# PF3D7_1008100 Zinc finger protein, putative in Plasmodium falciparum

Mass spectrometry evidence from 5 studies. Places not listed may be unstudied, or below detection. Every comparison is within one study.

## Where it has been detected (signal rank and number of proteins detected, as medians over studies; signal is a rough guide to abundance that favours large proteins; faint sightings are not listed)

* asexual blood stage (Plasmodium falciparum with Homo sapiens)  #1300 of 5900 (1 study)
* cultured cells  #1600 of 3800 (2 studies, 1200 to 2000)
* cultured cells (Plasmodium falciparum with Homo sapiens)  #1300 of 2500 (1 study)
* gametocytes  #1900 of 4300 (1 study)

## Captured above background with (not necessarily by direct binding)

* PHD2-GFP pull-down vs control beads, in GFP-trap pull-downs from nuclear extract of mixed-stage asexual Plasmodium falciparum 3D7 parasites: 4.7× (n=4)
* BDP1-GFP pull-down vs control beads, in GFP-trap pull-downs from nuclear extract of mixed-stage asexual Plasmodium falciparum 3D7 parasites: 3.7× (n=4)
* PF3D7_0306100-GFP pull-down vs control beads, in GFP-trap pull-downs from nuclear extract of mixed-stage asexual Plasmodium falciparum 3D7 parasites: 3.9× (n=4)
* PF3D7_1225200-GFP pull-down vs control beads, in GFP-trap pull-downs from nuclear extract of mixed-stage asexual Plasmodium falciparum 3D7 parasites: 4.3× (n=4); this study has 3 more such comparisons